asl, Argininosuccinate lyase, Salmo salar

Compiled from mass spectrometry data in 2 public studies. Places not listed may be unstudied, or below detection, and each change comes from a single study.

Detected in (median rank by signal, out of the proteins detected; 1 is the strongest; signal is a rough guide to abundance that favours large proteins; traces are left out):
skin mucus | #310 of 860 (1 study)
pituitary gland | #1100 of 9400 (1 study)
telencephalon | #1600 of 9700 (1 study)
cerebellum | #2100 of 9300 (1 study)
medulla oblongata | #2600 of 9100 (1 study)
optic tectum | #2900 of 9400 (1 study)